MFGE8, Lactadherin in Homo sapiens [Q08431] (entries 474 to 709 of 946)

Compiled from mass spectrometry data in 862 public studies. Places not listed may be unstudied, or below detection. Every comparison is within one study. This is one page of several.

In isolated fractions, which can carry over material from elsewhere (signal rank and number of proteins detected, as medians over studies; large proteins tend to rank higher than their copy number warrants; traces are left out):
• HEK293T cells, culture medium [rank 59 of 1600 (1 study)]
• HF-TERT fibroblasts, cell surface (Homo sapiens with human cytomegalovirus) [rank 65 of 1700 (1 study)]
• aortic valve, extracellular vesicles [rank 48 of 900 (1 study)]
• culture medium, virions (Mason-Pfizer monkey virus with Homo sapiens) [rank 19 of 140 (1 study)]
• K562 cells, extracellular vesicles [rank 72 of 1700 (2 studies, 47 to 97)]
• endometrial tumor, extracellular vesicles [rank 53 of 900 (1 study)]
• cerebrospinal fluid, extracellular vesicles [rank 54 of 880 (2 studies, 34 to 73)]
• Caco-2 cells, extracellular vesicles [rank 76 of 1700 (1 study)]
• aorta, heparin cation exchange peak [rank 82 of 1900 (1 study)]
• HIPEC cells, extracellular vesicles [rank 93 of 2200 (1 study)]
• vascular smooth muscle cells, extracellular vesicles [rank 95 of 2300 (2 studies, 15 to 180)]
• brain microvascular endothelial cells, extracellular vesicles [rank 79 of 1500 (1 study)]
• AC16 cells, extracellular vesicles [rank 93 of 2000 (1 study)]
• MOLM-14 cells, extracellular vesicles [rank 110 of 2800 (1 study)]
• pancreatic stellate cells, cell surface [rank 88 of 1800 (1 study)]
• AMO-1 cells, cell surface [rank 110 of 2600 (3 studies, 76 to 190)]
• stem cells from human exfoliated deciduous teeth, culture medium [rank 99 of 2100 (1 study)]
• HEK293 cells, exported nanoparticle-condensate complexes [rank 110 of 2500 (1 study)]
• MCF7 cells, extracellular vesicles [rank 58 of 640 (2 studies, 53 to 63)]
• engineered vascular tissue, soluble extract [rank 220 of 8100 (1 study)]
• N/TERT keratinocytes, cell surface [rank 130 of 2800 (1 study)]
• dental pulp stem cells, culture medium [rank 120 of 2300 (1 study)]
• medulloblastoma cell lines, extracellular vesicles [rank 33 of 180 (1 study)]
• myeloma cell lines, cell surface [rank 72 of 850 (1 study)]
• aortic valve, core matrisome extract [rank 68 of 740 (1 study)]
• TOM-1 cells, cell surface [rank 120 of 2300 (1 study)]
• IMR-90 cells, lysosomes [rank 100 of 1300 (1 study)]
• cardiac progenitor cells, extracellular vesicles [rank 88 of 960 (2 studies, 57 to 120)]
• induced pluripotent stem cells, culture medium [rank 110 of 1600 (1 study)]
• WI-26 fibroblasts, culture medium [rank 130 of 2000 (1 study)]
• mesenchymal stem cells, culture medium [rank 95 of 950 (1 study)]
• MDA-MB-231 cells, exosomes [rank 74 of 530 (1 study)]
• U-87 MG cells, extracellular vesicles [rank 47 of 210 (1 study)]
• Jurkat cells, extracellular vesicles [rank 180 of 3100 (2 studies, 75 to 280)]
• endothelial cells, extracellular vesicles [rank 110 of 1100 (1 study)]
• PC-3 cells, extracellular vesicles [rank 100 of 1000 (3 studies, 40 to 520)]
• LN-229 cells, culture medium [rank 46 of 200 (1 study)]
• COLO 205 cells, extracellular vesicles [rank 160 of 2100 (1 study)]
• P493-6 cells, membranes [rank 180 of 2700 (1 study)]
• MRC-5 cells, membranes [rank 190 of 2800 (1 study)]
• kidney organoids, cellular fraction [rank 230 of 4100 (1 study)]
• fibroblasts, mitochondria [rank 180 of 2300 (1 study)]
• trophectoderm stem cells, cell surface [rank 120 of 1000 (1 study)]
• HCT116 cells, extracellular vesicles [rank 130 of 1200 (2 studies, 20 to 250)]
• engineered vascular tissue, ECM-enriched extract (guanidine) [rank 340 of 7800 (1 study)]
• Jurkat cells, SMA-resistant membranes [rank 150 of 1500 (1 study)]
• MM.1S cells, cell surface [rank 220 of 2900 (1 study)]
• iPSC-derived cardiomyocytes, culture medium [rank 160 of 1500 (1 study)]
• RPMI 8226 cells, cell surface [rank 230 of 2900 (2 studies, 220 to 230)]
• L363 cells, cell surface [rank 230 of 3000 (1 study)]
• hippocampus, lysis buffer extract [rank 280 of 4300 (1 study)]
• amniotic mesenchymal stem cells, culture medium [rank 140 of 970 (1 study)]
• PANC-1 cells, culture medium [rank 180 of 1600 (3 studies, 130 to 640)]
• AGS cells, extracellular vesicles [rank 170 of 1400 (1 study)]
• Man-13 embryonic stem cells, culture medium [rank 220 of 2300 (1 study)]
• keratinocytes, culture medium [rank 160 of 1200 (1 study)]
• articular cartilage explants, culture medium [rank 100 of 460 (1 study)]
• lung, extracellular vesicles [rank 200 of 1800 (1 study)]
• bone marrow mesenchymal stromal cells, culture medium [rank 210 of 1900 (1 study)]
• B-ALL cell lines, cell surface [rank 140 of 750 (1 study)]
• BEL-1 cells, cell surface [rank 240 of 2300 (1 study)]
• myoblasts, membranes [rank 270 of 3000 (1 study)]
• AGS cells, extracellular vesicles (Homo sapiens with Helicobacter pylori) [rank 200 of 1600 (1 study)]
• A549 cells, culture medium [rank 280 of 2900 (2 studies, 130 to 430)]
• dermal fibroblasts, culture medium [rank 210 of 1500 (2 studies, 76 to 340)]
• IMR-90 cells, soluble fraction [rank 460 of 7100 (1 study)]
• HCT116 cells, culture medium [rank 270 of 2500 (1 study)]
• BJAB cells, cell surface [rank 170 of 940 (1 study)]
• SW480 cells, extracellular vesicles [rank 250 of 2000 (1 study)]
• ascites, extracellular vesicles [rank 220 of 1500 (1 study)]
• SK-OV-3 cells, extracellular vesicles [rank 190 of 1200 (1 study)]
• LNCaP cells, extracellular vesicles [rank 350 of 3800 (1 study)]
• MDA-MB-468 cells, culture medium [rank 280 of 2400 (1 study)]
• cancer-associated fibroblasts, culture medium [rank 370 of 4100 (1 study)]
• HPDE6-C7 cells, cell-derived extracellular matrix [rank 140 of 570 (1 study)]
• colorectal cancer organoids, culture medium [rank 380 of 3700 (1 study)]
• T24 cells, extracellular matrix [rank 180 of 880 (1 study)]
• cerebrospinal fluid, bead-enriched fraction [rank 180 of 880 (1 study)]
• bone marrow mesenchymal stem cells, culture medium [rank 190 of 870 (1 study)]
• pancreatic stellate cells, culture medium [rank 300 of 2100 (1 study)]
• MIHA cells, extracellular vesicles [rank 280 of 1800 (1 study)]
• fibroblasts, culture medium [rank 210 of 970 (2 studies, 89 to 330)]
• REH cells, cell surface [rank 340 of 2300 (1 study)]
• HEK293 cells, culture medium [rank 310 of 1900 (2 studies, 300 to 320)]
• MDA-MB-231 cells, culture medium [rank 380 of 2800 (2 studies, 300 to 460)]
• blood plasma, extracellular vesicles [rank 250 of 1200 (2 studies, 230 to 270)]
• SEM cells, cell surface [rank 350 of 2400 (1 study)]
• pancreatic cancer cell lines, cell surface [rank 430 of 3600 (1 study)]
• RL95-2 cells, extracellular vesicles [rank 280 of 1400 (1 study)]
• hippocampus, RIPA buffer extract [rank 510 of 4200 (1 study)]
• HT-29 cells, extracellular vesicles [rank 400 of 2300 (1 study)]
• LoVo cells, extracellular vesicles [rank 370 of 2000 (1 study)]
• iPSC-derived astrocytes, culture medium [rank 470 of 3100 (1 study)]
• RS4;11 cells, cell surface [rank 440 of 2600 (1 study)]
• retina, RIPA buffer extract [rank 590 of 4600 (1 study)]
• adipose-derived mesenchymal stromal cells, culture medium [rank 260 of 880 (3 studies, 120 to 400)]
• glomerulus, cellular fraction [rank 440 of 2300 (1 study)]
• MHCCLM3 cells, extracellular vesicles [rank 360 of 1500 (1 study)]
• H1975 cells, culture medium [rank 320 of 1200 (1 study)]
• ARPE-19 cells, late endosomes [rank 480 of 2400 (1 study)]
• lung, insoluble fraction [rank 370 of 1400 (1 study)]
• MHCC97L cells, extracellular vesicles [rank 400 of 1500 (1 study)]
• SW480 cells, culture medium [rank 760 of 5100 (1 study)]
• iPSC-derived cardiac fibroblast matrix, decellularized extracellular matrix [rank 810 of 5700 (1 study)]
• plasma cells, cell surface [rank 640 of 3500 (1 study)]
• kidney organoids, extracellular matrix [rank 640 of 3500 (1 study)]
• PANC-1 cells, cell surface [rank 420 of 1400 (1 study)]
• Caco-2 cells, culture medium [rank 520 of 2200 (1 study)]
• IMR-90 cells, insoluble fraction [rank 980 of 7300 (1 study)]
• cerebral cortex, microvessels [rank 920 of 6100 (1 study)]
• appendix, lysosome-enriched fraction [rank 560 of 2100 (1 study)]
• BV-173 cells, cell surface [rank 610 of 2500 (1 study)]
• SUP-B15 cells, cell surface [rank 590 of 2300 (1 study)]
• K562 cells, lysosomes [rank 750 of 3700 (1 study)]
• white matter, extracellular vesicles [rank 730 of 3500 (1 study)]
• retinal pigment epithelium, mitochondria-enriched fraction [rank 880 of 4100 (1 study)]
• nasal epithelial cells, mucus [rank 870 of 4000 (1 study)]
• T128 cells, cell surface [rank 750 of 2800 (1 study)]
• glioblastoma cells, culture medium [rank 680 of 2300 (1 study)]
• ARPE-19 cells, early endosomes [rank 730 of 2600 (1 study)]
• HBEC34-KT cells, culture medium [rank 1100 of 5000 (1 study)]
• induced pluripotent stem cells, mitochondria-enriched membranes [rank 870 of 3300 (1 study)]
• HEK293T cells, lysosomes [rank 800 of 2700 (1 study)]
• bronchial epithelial cells, mucus [rank 980 of 4000 (1 study)]
• fibroblasts, organelles (Homo sapiens with Murine respirovirus) [rank 1300 of 6700 (1 study)]
• colorectal cancer cell lines, culture medium [rank 1000 of 4100 (1 study)]
• glioblastoma cells, mitochondria-associated membranes [rank 1400 of 7500 (1 study)]
• U2OS cells, mitochondrial membranes [rank 1000 of 3600 (1 study)]
• NLF cells, plasma membrane [rank 1100 of 4300 (1 study)]
• LS1034 cells, culture medium [rank 1300 of 5700 (1 study)]
• fibroblasts, organelles [rank 1500 of 6700 (1 study)]
• A549 cells, late endosomes (Homo sapiens with Influenza A virus) [rank 1600 of 7200 (1 study)]
• metastatic melanoma tissue, extracellular vesicles [rank 1500 of 6000 (1 study)]
• angular gyrus, sarkosyl-insoluble fraction [rank 1900 of 7500 (1 study)]
• A549 cells, early endosomes (Homo sapiens with Influenza A virus) [rank 2100 of 7400 (1 study)]

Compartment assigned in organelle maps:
• endoplasmic reticulum [MRC-5 cells, HEK293 cells, A549 cells]
• plasma membrane [U2OS cells, MRC-5 cells, SGBS preadipocytes]

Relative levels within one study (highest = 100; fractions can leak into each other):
• ovary cancer cell lines 100, thyroid cancer cells 78, pleura cancer cell lines 69, skin cancer cell lines 68, down to esophagus cancer cell lines 27
• hCMEC/D3 cells plasma membrane 100, hCMEC/D3 cells crude membranes 71, HBMEC/ciB cells plasma membrane 22, HBMEC/ciB cells crude membranes 18
• HCC1569 cells 100, HCC1187 cells 35, BT-549 cells 19, HCC70 cells 16, down to SK-BR-3 cells 10
• MDA-MB-157 cells 100, CAL-51 cells 46, HCC38 cells 46, HCC1143 cells 44, down to T47D cells 17
• HCC2157 cells 100, HCC1599 cells 48, MDA-MB-231 cells 18, MDA-MB-453 cells 18, down to HCC1937 cells 17
• hepatic stellate cells 100, liver sinusoidal endothelial cells 5
• foreskin fibroblasts 100, induced pluripotent stem cells 84, embryoid bodies 49
• embryonic stem cells 100, embryoid bodies 64, foreskin fibroblasts 50
• embryonic stem cells 100, foreskin fibroblasts 79, embryoid bodies 45
• Caki-2 cells 100, A-498 cells 62, Caki-1 cells 10
• TOM-1 cells cell surface 100, BEL-1 cells cell surface 29, REH cells cell surface 23, SEM cells cell surface 21, down to EBV B lymphoblastoid cells cell surface 1
• dermal fibroblasts extracellular vesicles 100, adipose-derived mesenchymal stromal cells extracellular vesicles 42, dermal fibroblasts culture medium 2, adipose-derived mesenchymal stromal cells culture medium 1
• SK-MEL-1 cells 100, SK-MEL-3 cells 77, G-361 cells 18, RPMI-7951 cells 8, down to A375 cells 4
• COG-LL-317 cells 100, HPB-ALL cells 61, COG-LL-355h cells 57, Kasumi-10 cells 54, down to SUP-B15 cells 11
• MDA-MB-231 cells extracellular vesicles 100, MCF7 cells extracellular vesicles 24, ZR-75 cells extracellular vesicles 8, MDA-MB-453 cells extracellular vesicles 2
• COR-L24 cells 100, TT cells 32, SU.86.86 cells 10, KYSE-270 cells 3
• Caco-2 cells membranes 100, PNT2 cells membranes 13
• induced pluripotent stem cells 100, iPSC-derived endothelial cells 26, HUVEC 2
• fractions of trophectoderm stem cells: extracellular vesicles 100, nanovesicles 2
• Jurkat cells 100, HEK293T cells 91, CAL-33 cells 52, SK-N-AS cells 34
• skull 100, vertebra 35, pelvis 17
• U2OS cells 100, RPE1 cells 69, HEK293T cells 36, HCT116 cells 33
• HuH-6 cells 100, SNU-182 cells 21, PLC/PRF/5 cells 13, Huh7 cells 13, down to HuH-1 cells 1
• cancer-associated fibroblasts culture medium 100, colorectal cancer cell lines culture medium 25, lung cancer cell lines culture medium 21, pancreatic cancer cell lines culture medium 20
• PANC-1 cells 100, Panc 10.05 cells 13, SW1990 cells 6, HPAC cells 4, down to AsPC-1 cells 1
• GAMG cells 100, Jurkat cells 72, U2OS cells 7, K562 cells 6, down to HEK293 cells 1
• Huh-6 cells 100, SNU-182 cells 21, PLC/PRF/5 cells 13, Huh7 cells 13, down to HuH-1 cells 1
• NCI-H1975 cells culture medium 100, NCI-H1437 cells culture medium 20, NCI-H23 cells culture medium 12
• GIN31 cells membranes 100, GIN8 cells membranes 73, astrocytes membranes 56, GIN28 cells membranes 38
• CaOV3 cells 100, KURAMOCHI cells 16, OVSAHO cells 15, IGROV1 cells 13, down to NIH:OVCAR-3 cells 5
• fractions of neural stem cells: nucleus 100, whole 58, cytosol 30
• fractions of DiFi cells: extracellular vesicles 100, heavy extracellular vesicles 67, non-vesicular fraction 7
• K562 cells 100, MOLM-16 cells 76, NOMO-1 cells 25
• fractions of MDA-MB-231 cells: small extracellular vesicles 100, large extracellular vesicles 79, motile vesicles 16, blebbisomes 11

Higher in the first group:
• actinomycin D + nutlin-3a vs untreated [human A549 lung carcinoma cells (lysate)]: 32× (n=3)
• bleomycin (60 ug/mL, 72 h) vs DMSO control [human A549 lung adenocarcinoma cells]: 2.3× (n=5)
• dexamethasone (1 µM, 48 h) vs untreated [human A549 lung adenocarcinoma cells]: 2.7× (n=4)
• cisplatin vs dimethylformamide vehicle [human A549 lung carcinoma cells]: 2× (n=5)
• 4 Gy ionizing radiation vs unirradiated, both PRDX6 knockdown [human A549 lung carcinoma cells]: 1.5× (n=3)
• TGF-β1 (2 ng/ml, days 7-13) vs untreated, both at day 13 [primary human alveolar type 2 epithelial cells cultured in decellularized human lung slices (newly synthesized proteins)]: 2.7× (n=4)
• osteogenic induction for 14 days vs growth medium (day 0), mock control cells [human ASC/TERT1 adipose-derived mesenchymal stem cells carrying an empty vector]: 13× (n=3)
• osteogenic induction for 14 days vs growth medium (day 0), control shRNA cells [human ASC/TERT1 adipose-derived mesenchymal stem cells carrying a control shRNA vector]: 4.6× (n=3)
• adipogenic differentiation (14 days) vs undifferentiated [human bone marrow-derived mesenchymal stromal cells expanded in culture]: 2.6× (n=5)
• active MSC-EV preparations vs platelet lysate EV control [extracellular vesicles from conditioned medium of human bone marrow mesenchymal stromal cells vs extracellular vesicles prepared from unconditioned platelet lysate-supplemented culture medium]: 15× (n=3)
• colorectal cancer vs adenoma [colorectal carcinoma tissue vs colorectal adenoma tissue]: 3× (n=30)
• 1% O2 vs 20% O2 for 7 days [primary human coronary artery endothelial cells cultured for 7 days]: 4.7× (n=5)
• p62 knockdown vs control shRNA [cultured human cancer cells carrying mutant p53 R273H]: 1.6× (n=2)
• p53 and p62 double knockdown vs control shRNA [cultured human cancer cells carrying mutant p53 R273H]: 1.8× (n=2)
• covalent PIN1 inhibitor CL41 vs DMSO [cultured human cells]: 1.4× (n=2)
• covalent PIN1 inhibitor CL71 vs DMSO [cultured human cells]: 1.6× (n=2)
• Torin plus ATR inhibitor vs Torin alone [cultured human cells (FamC set)]: 2.6× (n=4)
• Torin plus ATR inhibitor vs Torin alone [cultured human cells (FamB set)]: 3× (n=4)
• STM METTL3 inhibitor vs DMSO [cultured human cells]: 1.3× (n=4)
• UVA irradiation (7 days) vs unirradiated [primary normal human epidermal keratinocytes (NHEK) expanded in culture]: 1.8× (n=3)
• 10 uM niclosamide vs DMSO [human foreskin fibroblasts (HFF)]: 2.2× (n=3, technical repeats)
• cerebral amyloid angiopathy vs non-demented controls (Braak 0-3) [frontal cortex tissue homogenates from human donors]: 1.7× (n=5)
• HSV-1 infection 72 h vs 0 h [human gingival fibroblasts cultured in vitro]: 1.7× (n=3)
• YRDC knockdown vs control knockdown, both in high threonine medium [human GSC456 glioblastoma stem cells]: 2.1× (n=4)
• chloroquine vs untreated [human Hap1 cells]: 3× (n=2)
• chloroquine vs untreated, both DDI2 knockout [human Hap1 cells]: 3× (n=2)
• gefitinib-resistant HCC827/GR vs parental HCC827 [human HCC827 lung adenocarcinoma cells]: 2× (n=3)
• TGFB1 (10 ng/mL, 48 h) vs untreated [human HCCLM3 hepatocellular carcinoma cells]: 4.1× (n=3)
• BRG1 knockout after 8 months vs early time point [human HCT116 colorectal cancer cells]: 1.5× (n=2)
• alternative oxidase expression vs none, in COX6B1 knockout cells [human HEK293 cells]: 4.1× (n=3, technical repeats)
• AOX expression in COX6B1 knockout vs COX6B1 knockout [human HEK293 cells]: 2.4× (n=3)
• chronic heat stress 39 °C for 4 days vs 37 °C, wild type [human HEK293T cells]: 2.1× (n=3)
• chronic heat stress 39 °C for 4 days vs 37 °C, Hsp90α knockout [human HEK293T cells]: 3× (n=3)
• chronic heat stress 39 °C for 4 days vs 37 °C, Hsp90β knockout [human HEK293T cells]: 2.4× (n=3)
• low-dose deoxynivalenol vs DMSO vehicle [differentiated human HepaRG hepatocyte-like cells]: 1.8× (n=4)
• middle-dose deoxynivalenol vs DMSO vehicle [differentiated human HepaRG hepatocyte-like cells]: 2.4× (n=4)
• high-dose deoxynivalenol vs DMSO vehicle [differentiated human HepaRG hepatocyte-like cells]: 3.8× (n=4)
• serum-free substitute vs fetal bovine serum at seeding, 1 week culture [3D spheroids of primary human hepatocytes]: 3.1× (n=4)
• serum-free substitute vs fetal bovine serum at seeding, 2 weeks culture [3D spheroids of primary human hepatocytes]: 2.7× (n=4)
• serum-free substitute vs fetal bovine serum at seeding, 3 weeks culture [3D spheroids of primary human hepatocytes]: 3.9× (n=4)
• MG132 (from 2 h after infection) vs no MG132, in vaccinia virus infection at 12 h [human HFFF-TERT fibroblasts]: 2.1× (n=3)
• RSL3 vs vehicle (DMSO) [human HT-1080 fibrosarcoma cells]: 1.5× (n=3)
• PHD2 and GSTP1 double knockout vs control [human HT29 colorectal cancer cells]: 2.6× (n=3)
• 25 µM mitragynine (24 h) vs DMSO vehicle [human HT-29 colorectal adenocarcinoma cells]: 2.4× (n=5)
• 50 µM mitragynine (24 h) vs DMSO vehicle [human HT-29 colorectal adenocarcinoma cells]: 2.6× (n=5)
• 1 mM FAC vs untreated [human Huh7 hepatoma cells]: 1.5× (n=4)
• 10 mM FAC vs untreated [human Huh7 hepatoma cells]: 2.6× (n=4)
• 1 mM FAC with copper vs untreated [human Huh7 hepatoma cells]: 1.7× (n=4)
• 10 mM FAC with copper vs untreated [human Huh7 hepatoma cells]: 2.3× (n=4)
• serum starvation (0.01% FBS, 1 day) vs complete medium [proliferative early-passage human IMR90 lung fibroblasts]: 2× (n=3)
• replicative senescent vs proliferative cells [human IMR90 lung fibroblasts]: 1.6× (n=4)
• induced hepatocytes vs iPSCs, both control [induced hepatocytes differentiated from human iPSCs in culture vs human induced pluripotent stem cells]: 6.2× (n=5)
• day 1 vs day 0 of neuronal differentiation [H9 human embryonic stem cells differentiating into induced neurons by NGN2 induction]: 1.5× (n=2)
• FAM134A/B/C triple knockout vs wild type [day-12 induced neurons derived from human H9 embryonic stem cells]: 1.3× (n=3)
• FAM134A/B/C and TEX264 quadruple knockout vs wild type [day-12 induced neurons derived from human H9 embryonic stem cells]: 1.3× (n=3)
• FAM134A/B/C, TEX264 and CCPG1 quintuple knockout vs wild type [day-12 induced neurons derived from human H9 embryonic stem cells]: 1.4× (n=3)
• ATG12 knockout vs wild type [day-12 induced neurons derived from human H9 embryonic stem cells]: 1.4× (n=3)
• pro-fibrotic conditions (no bFGF, higher seeding density) vs control (bFGF) [decellularized extracellular matrix deposited by iPSC-derived cardiac fibroblasts]: 4.4× (n=3)
• day 60 vs day 5 of maturation, wild type [human iPSC-derived cardiomyocytes]: 18× (n=3)
• day 60 vs day 5 of maturation, cTnC D65A mutant [human iPSC-derived cardiomyocytes]: 28× (n=3)
• day 5 vs day 3 of doxycycline-induced NGN3 differentiation [human NGN3-inducible iPSC-derived neurons (NGN3m line) differentiated in culture]: 2× (n=3)
• activation for 18 h vs unstimulated [human Jurkat T cells]: 1.6× (n=3)
• pitavastatin (24 h) vs DMSO, in BRAF-inhibitor resistant cells [human K029A melanoma cells]: 2.6× (n=3)
• pitavastatin (24 h) vs DMSO, in LacZ-expressing cells [chronically BRAF-inhibitor adapted human K029A melanoma cells]: 1.5× (n=3)
• PMA vs untreated, in SNORD127-inactivated cells [human K562 cells with SNORD127 gene inactivated]: 2.2× (n=3)